ykfB, Uncharacterized protein YkfB in Escherichia coli [P77162]

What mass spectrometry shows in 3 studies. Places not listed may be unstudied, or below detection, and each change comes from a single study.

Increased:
• hfq deletion vs wild type — Escherichia coli K-12 MG1655 cells grown in Gutnick minimal medium and nitrogen-starved for 24 h — 5.2× (n=3)
• Resc4 expression vs natural metC expression — soluble fraction of E. coli delta metC cells grown in minimal medium to stationary phase — 2.1× (n=3)

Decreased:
• 90 min outgrowth vs stationary phase (0 min) — Escherichia coli K-12 cells growing in LB — 9× (n=2)